== Cux1, Homeobox protein cut-like 1 in Rattus norvegicus ==

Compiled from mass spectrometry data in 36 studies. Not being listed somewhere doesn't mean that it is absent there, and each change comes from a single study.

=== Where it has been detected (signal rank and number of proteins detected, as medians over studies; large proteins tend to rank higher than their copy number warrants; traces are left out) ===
R28 cells: rank 530 of 4200 (1 study)
cerebrospinal fluid: rank 230 of 480 (1 study)
INS-1 832/13 cells: rank 730 of 3200 (1 study)
cardiomyocytes: rank 1100 of 5500 (1 study)
thymus: rank 1000 of 3800 (1 study)
INS-1 cells: rank 1400 of 5000 (1 study)
C6 cells: rank 780 of 1300 (1 study)
spinal cord: rank 2000 of 6200 (3 studies, 2000 to 2800)
submandibular gland: rank 1800 of 4700 (1 study)
heart: rank 2100 of 6400 (3 studies, 1300 to 4000)
neurointermediate lobe of pituitary: rank 2400 of 7400 (2 studies, 2000 to 2700)
Sertoli cells: rank 2000 of 4400 (1 study)
INS-1E cells: rank 3200 of 10000 (1 study)
prostate: rank 2000 of 3900 (1 study)
NR8383 cells: rank 2700 of 6000 (1 study)
atrial cardiomyocytes: rank 2500 of 4400 (1 study)
kidney: rank 3400 of 7600 (2 studies, 2900 to 3900)
primitive heart tube: rank 3300 of 7100 (1 study)
left atrium: rank 3000 of 5600 (1 study)
right atrium: rank 3100 of 5700 (1 study)
astrocytes: rank 2500 of 3700 (1 study)
spermatocytes: rank 2800 of 4300 (1 study)
left ventricle: rank 3200 of 5400 (1 study)
bone marrow mesenchymal stromal cells: rank 3800 of 7300 (1 study)
right ventricle: rank 3300 of 5300 (1 study)
testis: rank 3600 of 5600 (1 study)
kidney tubules: rank 3800 of 5900 (1 study)
cultured neuronal cells: rank 4100 of 6300 (1 study)
glomerulus: rank 4300 of 6200 (1 study)
heart primordium: rank 4700 of 7200 (1 study)
hippocampus: rank 5600 of 8000 (3 studies, 3400 to 6400)

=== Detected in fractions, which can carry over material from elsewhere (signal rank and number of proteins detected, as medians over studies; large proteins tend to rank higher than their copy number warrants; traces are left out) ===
L6 myoblasts, membranes: rank 620 of 6200 (1 study)
INS-1E cells, membranes: rank 1300 of 9300 (1 study)

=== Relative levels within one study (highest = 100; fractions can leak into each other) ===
fractions of INS-1E cells: membranes 100, whole 30, nucleus 26, cytoplasm 5

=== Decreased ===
neonatal rat ventricular myocytes in culture | Tbx18 transduction vs GFP transduction | 1.4-fold (n=5)

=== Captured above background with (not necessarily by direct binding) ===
streptavidin pull-downs of pacSph-labelled sphingolipid-protein complexes from Sgpl1-knockout rat Ins1E cells | UV crosslinking vs no UV, after pacSph labelling | 3-fold (n=4, technical repeats)

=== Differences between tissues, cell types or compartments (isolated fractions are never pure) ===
Rattus norvegicus INS-1E cells | cytoplasm vs total lysate | 8.9-fold lower (n=3)
Rattus norvegicus INS-1E cells | membrane fraction vs total lysate | 2.6-fold higher (n=3)

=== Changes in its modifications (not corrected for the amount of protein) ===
S1200 phosphorylation (P53565): differentiated rat L6 myotubes | DNP vs untreated | 2.7-fold lower (n=4)
S1200 phosphorylation (P53565): differentiated rat L6 myotubes | aripiprazole vs untreated | 3.3-fold lower (n=4)
S898 phosphorylation (P53565): differentiated rat L6 myotubes | hyperosmotic stress vs untreated | 1.8-fold higher (n=3)
T889 and/or S893 phosphorylation (P53565): differentiated rat L6 myotubes | hyperosmotic stress vs untreated | 1.7-fold higher (n=3)